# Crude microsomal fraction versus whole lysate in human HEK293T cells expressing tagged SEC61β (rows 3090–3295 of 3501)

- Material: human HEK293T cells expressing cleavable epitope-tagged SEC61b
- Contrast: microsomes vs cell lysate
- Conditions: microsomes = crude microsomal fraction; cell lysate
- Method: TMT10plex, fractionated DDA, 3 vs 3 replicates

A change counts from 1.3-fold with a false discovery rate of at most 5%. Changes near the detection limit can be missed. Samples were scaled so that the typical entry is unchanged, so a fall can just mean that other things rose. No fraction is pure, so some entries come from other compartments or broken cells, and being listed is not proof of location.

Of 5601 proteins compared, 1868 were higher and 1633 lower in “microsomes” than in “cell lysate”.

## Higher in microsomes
- CTSB – Cathepsin B  1.5×, 3/3 agree
- FAM8A1 – Protein FAM8A1  1.5×, 3/3 agree
- RINT1 – RAD50-interacting protein 1  1.5×, 3/3 agree
- SCARB2 – Lysosome membrane protein 2  1.5×, 3/3 agree
- RPS3 – Small ribosomal subunit protein uS3  1.5×, 3/3 agree
- CCT7 – T-complex protein 1 subunit eta  1.5×, 3/3 agree
- RHOG – Rho-related GTP-binding protein RhoG  1.5×, 3/3 agree
- CTSL – Procathepsin L  1.5×, 3/3 agree
- SLC27A2 – Long-chain fatty acid transport protein 2  1.5×, 3/3 agree
- PTPN2 – Tyrosine-protein phosphatase non-receptor type 2  1.5×, 3/3 agree
- CTSD – Cathepsin D  1.5×, 3/3 agree
- NSL1 – Kinetochore-associated protein NSL1 homolog  1.5×, 3/3 agree
- PSMD8 – 26S proteasome non-ATPase regulatory subunit 8  1.5×, 3/3 agree
- ADPGK – ADP-dependent glucokinase  1.5×, 3/3 agree
- ALYREF – THO complex subunit 4  1.5×, 3/3 agree
- PLCD3 – 1-phosphatidylinositol 4,5-bisphosphate phosphodiesterase delta-3  1.5×, 3/3 agree
- SLC7A1 – High affinity cationic amino acid transporter 1  1.5×, 3/3 agree
- SEMA7A – Semaphorin-7A  1.5×, 3/3 agree
- SCARF2 – Scavenger receptor class F member 2  1.5×, 3/3 agree
- INTS5 – Integrator complex subunit 5  1.5×, 3/3 agree
- ZNF771 – Zinc finger protein 771  1.5×, 3/3 agree
- EFHD2 – EF-hand domain-containing protein D2  1.5×, 3/3 agree
- EPRS1 – Bifunctional glutamate/proline--tRNA ligase  1.5×, 3/3 agree
- LCLAT1 – Lysocardiolipin acyltransferase 1  1.5×, 3/3 agree
- PSMD1 – 26S proteasome non-ATPase regulatory subunit 1  1.5×, 3/3 agree
- DHX15 – ATP-dependent RNA helicase DHX15  1.5×, 3/3 agree
- SLC27A3 – Long-chain fatty acid transport protein 3  1.5×, 3/3 agree
- RETSAT – All-trans-retinol 13,14-reductase  1.5×, 3/3 agree
- LRRC8C – Volume-regulated anion channel subunit LRRC8C  1.5×, 3/3 agree
- ATP6V1D – V-type proton ATPase subunit D  1.5×, 3/3 agree
- ACTA1 – Actin, alpha skeletal muscle  1.5×, 3/3 agree
- ACTC1 – Actin, alpha cardiac muscle 1  1.5×, 3/3 agree
- PSMA3 – Proteasome subunit alpha type-3  1.5×, 3/3 agree
- OCLN – Occludin  1.5×, 3/3 agree
- SAMD4B – Protein Smaug homolog 2  1.5×, 3/3 agree
- CSPP1 – Centrosome and spindle pole-associated protein 1  1.5×, 3/3 agree
- IGF1R – Insulin-like growth factor 1 receptor  1.5×, 3/3 agree
- LIPA – Lysosomal acid lipase/cholesteryl ester hydrolase  1.5×, 3/3 agree
- CUL9 – Cullin-9  1.5×, 3/3 agree
- CCT5 – T-complex protein 1 subunit epsilon  1.5×, 3/3 agree
- GLA – Alpha-galactosidase A  1.5×, 3/3 agree
- SLC29A1 – Equilibrative nucleoside transporter 1  1.5×, 3/3 agree
- UTP20 – Small subunit processome component 20 homolog  1.5×, 3/3 agree
- PSMA5 – Proteasome subunit alpha type-5  1.5×, 3/3 agree
- RBM42 – RNA-binding protein 42  1.5×, 3/3 agree
- RNF5 – E3 ubiquitin-protein ligase RNF5  1.5×, 3/3 agree
- STARD3NL – STARD3 N-terminal-like protein  1.5×, 3/3 agree
- NCAM1 – Neural cell adhesion molecule 1  1.5×, 3/3 agree
- SMURF2 – E3 ubiquitin-protein ligase SMURF2  1.5×, 3/3 agree
- LMF2 – Lipase maturation factor 2  1.5×, 3/3 agree
- IQSEC1 – IQ motif and SEC7 domain-containing protein 1  1.5×, 3/3 agree
- SORBS1 – Sorbin and SH3 domain-containing protein 1  1.5×, 3/3 agree
- COL4A2 – Collagen alpha-2(IV) chain  1.5×, 3/3 agree
- ARPC5L – Actin-related protein 2/3 complex subunit 5-like protein  1.5×, 3/3 agree
- FNDC3B – Fibronectin type III domain-containing protein 3B  1.5×, 3/3 agree
- EPHB4 – Ephrin type-B receptor 4  1.5×, 3/3 agree
- NKTR – NK-tumor recognition protein  1.5×, 3/3 agree
- PPT1 – Palmitoyl-protein thioesterase 1  1.5×, 3/3 agree
- MKLN1 – Muskelin  1.5×, 3/3 agree
- EP400 – E1A-binding protein p400  1.5×, 3/3 agree
- SLC39A10 – Zinc transporter ZIP10  1.5×, 3/3 agree
- DUSP11 – RNA/RNP complex-1-interacting phosphatase  1.5×, 3/3 agree
- HLA-DQB1 – HLA class II histocompatibility antigen, DQ beta 1 chain  1.5×, 3/3 agree
- KDM5A – Lysine-specific demethylase 5A  1.5×, 3/3 agree
- MARVELD2 – MARVEL domain-containing protein 2  1.5×, 3/3 agree
- MOXD1 – DBH-like monooxygenase protein 1  1.5×, 3/3 agree
- SLC7A6 – Y+L amino acid transporter 2  1.5×, 3/3 agree
- ADCY6 – Adenylate cyclase type 6  1.5×, 3/3 agree
- LARS1 – Leucine--tRNA ligase, cytoplasmic  1.5×, 3/3 agree
- QARS1 – Glutamine--tRNA ligase  1.5×, 3/3 agree
- TM9SF1 – Transmembrane 9 superfamily member 1  1.5×, 3/3 agree
- KLHL20 – Kelch-like protein 20  1.5×, 3/3 agree
- NECTIN2 – Nectin-2  1.5×, 3/3 agree
- PSMA4 – Proteasome subunit alpha type-4  1.5×, 3/3 agree
- CEP290 – Centrosomal protein of 290 kDa  1.5×, 3/3 agree
- LIMD2 – LIM domain-containing protein 2  1.5×, 3/3 agree
- CCDC136 – Coiled-coil domain-containing protein 136  1.5×, 3/3 agree
- GLB1 – Beta-galactosidase  1.5×, 3/3 agree
- ATP6V1B2 – V-type proton ATPase subunit B, brain isoform  1.5×, 3/3 agree
- ADAM10 – Disintegrin and metalloproteinase domain-containing protein 10  1.5×, 3/3 agree
- WDR6 – tRNA (34-2'-O)-methyltransferase regulator WDR6  1.5×, 3/3 agree
- PALM – Paralemmin-1  1.5×, 3/3 agree
- GPC6 – Glypican-6  1.5×, 3/3 agree
- CDC42EP1 – Cdc42 effector protein 1  1.5×, 3/3 agree
- ADCY3 – Adenylate cyclase type 3  1.5×, 3/3 agree
- ACTBL2 – Beta-actin-like protein 2  1.5×, 3/3 agree
- RASSF1 – Ras association domain-containing protein 1  1.5×, 3/3 agree
- BSDC1 – BSD domain-containing protein 1  1.5×, 3/3 agree
- PTK7 – Inactive tyrosine-protein kinase 7  1.5×, 3/3 agree
- YTHDC2 – 3'-5' RNA helicase YTHDC2  1.5×, 3/3 agree
- PSMC2 – 26S proteasome regulatory subunit 7  1.5×, 3/3 agree
- LRIG1 – Leucine-rich repeats and immunoglobulin-like domains protein 1  1.5×, 3/3 agree
- EPHA2 – Ephrin type-A receptor 2  1.5×, 3/3 agree
- PRKD3 – Serine/threonine-protein kinase D3  1.5×, 3/3 agree
- CCT6B – T-complex protein 1 subunit zeta-2  1.5×, 3/3 agree
- CD276 – CD276 antigen  1.5×, 3/3 agree
- KIFAP3 – Kinesin-associated protein 3  1.5×, 3/3 agree
- ASCC1 – Activating signal cointegrator 1 complex subunit 1  1.5×, 3/3 agree
- OBI1 – ORC ubiquitin ligase 1  1.5×, 3/3 agree
- PPIL1 – Peptidyl-prolyl cis-trans isomerase-like 1  1.5×, 3/3 agree
- RGS19 – Regulator of G-protein signaling 19  1.5×, 3/3 agree
- FLRT3 – Leucine-rich repeat transmembrane protein FLRT3  1.5×, 3/3 agree
- ESS2 – Splicing factor ESS-2 homolog  1.5×, 3/3 agree
- IARS1 – Isoleucine--tRNA ligase, cytoplasmic  1.5×, 3/3 agree
- RBAK – RB-associated KRAB zinc finger protein  1.5×, 3/3 agree
- PRCP – Lysosomal Pro-X carboxypeptidase  1.5×, 3/3 agree
- PLD2 – Phospholipase D2  1.5×, 3/3 agree
- SNRPE – Small nuclear ribonucleoprotein E  1.5×, 3/3 agree
- USP46 – Ubiquitin carboxyl-terminal hydrolase 46  1.5×, 3/3 agree
- MEAK7 – MTOR-associated protein MEAK7  1.5×, 3/3 agree
- SENP5 – Sentrin-specific protease 5  1.5×, 3/3 agree
- LSM14B – Protein LSM14 homolog B  1.5×, 3/3 agree
- GET3 – ATPase GET3  1.5×, 3/3 agree
- CCT6A – T-complex protein 1 subunit zeta  1.5×, 3/3 agree
- EXOC3 – Exocyst complex component 3  1.5×, 3/3 agree
- HMGB2 – High mobility group protein B2  1.5×, 3/3 agree
- PEX1 – Peroxisomal ATPase PEX1  1.5×, 3/3 agree

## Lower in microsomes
- CALD1 – Caldesmon  1.3×, 3/3 agree
- PAIP1 – Polyadenylate-binding protein-interacting protein 1  1.3×, 3/3 agree
- TRMT13 – tRNA:m(4)X modification enzyme TRM13 homolog  1.3×, 3/3 agree
- METTL2A – tRNA N(3)-cytidine methyltransferase METTL2A  1.3×, 3/3 agree
- FLII – Protein flightless-1 homolog  1.3×, 3/3 agree
- CAPN7 – Calpain-7  1.3×, 3/3 agree
- LANCL1 – Glutathione S-transferase LANCL1  1.3×, 3/3 agree
- TK1 – Thymidine kinase, cytosolic  1.3×, 3/3 agree
- RMI1 – RecQ-mediated genome instability protein 1  1.3×, 3/3 agree
- SYNJ1 – Synaptojanin-1  1.3×, 3/3 agree
- GCC2 – GRIP and coiled-coil domain-containing protein 2  1.3×, 3/3 agree
- HEXIM1 – Protein HEXIM1  1.3×, 3/3 agree
- MYO9B – Unconventional myosin-IXb  1.3×, 3/3 agree
- DHX38 – Pre-mRNA-splicing factor ATP-dependent RNA helicase PRP16  1.3×, 3/3 agree
- TACC3 – Transforming acidic coiled-coil-containing protein 3  1.3×, 3/3 agree
- HEATR6 – HEAT repeat-containing protein 6  1.3×, 3/3 agree
- ARAP1 – Arf-GAP with Rho-GAP domain, ANK repeat and PH domain-containing protein 1  1.3×, 3/3 agree
- XPO1 – Exportin-1  1.3×, 3/3 agree
- ACOT7 – Cytosolic acyl coenzyme A thioester hydrolase  1.3×, 3/3 agree
- RFC4 – Replication factor C subunit 4  1.3×, 3/3 agree
- BTF3L4 – Transcription factor BTF3 homolog 4  1.3×, 3/3 agree
- GTF2H1 – General transcription factor IIH subunit 1  1.3×, 3/3 agree
- RSU1 – Ras suppressor protein 1  1.3×, 3/3 agree
- USP14 – Ubiquitin carboxyl-terminal hydrolase 14  1.3×, 3/3 agree
- MCM7 – DNA replication licensing factor MCM7  1.3×, 3/3 agree
- ANKRD28 – Serine/threonine-protein phosphatase 6 regulatory ankyrin repeat subunit A  1.3×, 3/3 agree
- PPP1R10 – Serine/threonine-protein phosphatase 1 regulatory subunit 10  1.3×, 3/3 agree
- NAA30 – N-alpha-acetyltransferase 30  1.3×, 3/3 agree
- GCN1 – Stalled ribosome sensor GCN1  1.3×, 3/3 agree
- CEP85 – Centrosomal protein of 85 kDa  1.3×, 3/3 agree
- OGT – UDP-N-acetylglucosamine--peptide N-acetylglucosaminyltransferase 110 kDa subunit  1.3×, 3/3 agree
- MTX2 – Metaxin-2  1.3×, 3/3 agree
- COPG2 – Coatomer subunit gamma-2  1.3×, 3/3 agree
- AP3M1 – AP-3 complex subunit mu-1  1.3×, 3/3 agree
- PPP2R5C – Serine/threonine-protein phosphatase 2A 56 kDa regulatory subunit gamma isoform  1.3×, 3/3 agree
- NCDN – Neurochondrin  1.3×, 3/3 agree
- UMPS – Uridine 5'-monophosphate synthase  1.3×, 3/3 agree
- CASKIN2 – Caskin-2  1.3×, 3/3 agree
- POLD1 – DNA polymerase delta catalytic subunit  1.3×, 3/3 agree
- GATAD2A – Transcriptional repressor p66-alpha  1.3×, 3/3 agree
- GTF2I – General transcription factor II-I  1.3×, 3/3 agree
- OTUD7B – OTU domain-containing protein 7B  1.3×, 3/3 agree
- ABLIM1 – Actin-binding LIM protein 1  1.3×, 3/3 agree
- NF2 – Merlin  1.3×, 3/3 agree
- CEP104 – Centrosomal protein of 104 kDa  1.3×, 3/3 agree
- SUDS3 – Sin3 histone deacetylase corepressor complex component SDS3  1.3×, 3/3 agree
- OGFOD1 – Prolyl 3-hydroxylase OGFOD1  1.3×, 3/3 agree
- LRBA – Lipopolysaccharide-responsive and beige-like anchor protein  1.3×, 3/3 agree
- CDK5 – Cyclin-dependent kinase 5  1.3×, 3/3 agree
- CNDP2 – Cytosolic non-specific dipeptidase  1.3×, 3/3 agree
- MRPL21 – Large ribosomal subunit protein bL21m  1.3×, 3/3 agree
- KIF3A – Kinesin-like protein KIF3A  1.3×, 3/3 agree
- HOOK2 – Protein Hook homolog 2  1.3×, 3/3 agree
- HECA – Headcase protein homolog  1.3×, 3/3 agree
- LSM7 – U6 snRNA-associated Sm-like protein LSm7  1.3×, 3/3 agree
- NCAPH2 – Condensin-2 complex subunit H2  1.3×, 3/3 agree
- MRPL28 – Large ribosomal subunit protein bL28m  1.3×, 3/3 agree
- ABCF2 – ATP-binding cassette sub-family F member 2  1.3×, 3/3 agree
- PDCD10 – Programmed cell death protein 10  1.3×, 3/3 agree
- CDK9 – Cyclin-dependent kinase 9  1.3×, 3/3 agree
- SUMO1 – Small ubiquitin-related modifier 1  1.3×, 3/3 agree
- SMC5 – Structural maintenance of chromosomes protein 5  1.3×, 3/3 agree
- EVI5 – Ecotropic viral integration site 5 protein homolog  1.3×, 3/3 agree
- RECQL – ATP-dependent DNA helicase Q1  1.3×, 3/3 agree
- MAP7D3 – MAP7 domain-containing protein 3  1.3×, 3/3 agree
- ROCK2 – Rho-associated protein kinase 2  1.3×, 3/3 agree
- CHD6 – Chromodomain-helicase-DNA-binding protein 6  1.3×, 3/3 agree
- LYN – Tyrosine-protein kinase Lyn  1.3×, 3/3 agree
- BIRC2 – Baculoviral IAP repeat-containing protein 2  1.3×, 3/3 agree
- CDK16 – Cyclin-dependent kinase 16  1.3×, 3/3 agree
- LIN54 – Protein lin-54 homolog  1.3×, 3/3 agree
- NUP160 – Nuclear pore complex protein Nup160  1.3×, 3/3 agree
- MTA3 – Metastasis-associated protein MTA3  1.3×, 3/3 agree
- CHAF1B – Chromatin assembly factor 1 subunit B  1.3×, 3/3 agree
- PUS1 – Pseudouridylate synthase 1 homolog  1.3×, 3/3 agree
- ABL2 – Tyrosine-protein kinase ABL2  1.3×, 3/3 agree
- NCAPH – Condensin complex subunit 2  1.3×, 3/3 agree
- BRAF – Serine/threonine-protein kinase B-raf  1.3×, 3/3 agree
- CPNE1 – Copine-1  1.3×, 3/3 agree
- CEP170 – Centrosomal protein of 170 kDa  1.3×, 3/3 agree
- BTF3 – Transcription factor BTF3  1.3×, 3/3 agree
- RUFY3 – Protein RUFY3  1.3×, 3/3 agree
- CPSF3 – Cleavage and polyadenylation specificity factor subunit 3  1.3×, 3/3 agree
- TBC1D15 – TBC1 domain family member 15  1.3×, 3/3 agree
- PCYT1B – Choline-phosphate cytidylyltransferase B  1.3×, 3/3 agree
- COPZ1 – Coatomer subunit zeta-1  1.3×, 3/3 agree
- TSN – Translin  1.3×, 3/3 agree
- MID1 – E3 ubiquitin-protein ligase Midline-1  1.3×, 3/3 agree
- TTLL12 – Tubulin--tyrosine ligase-like protein 12  1.3×, 3/3 agree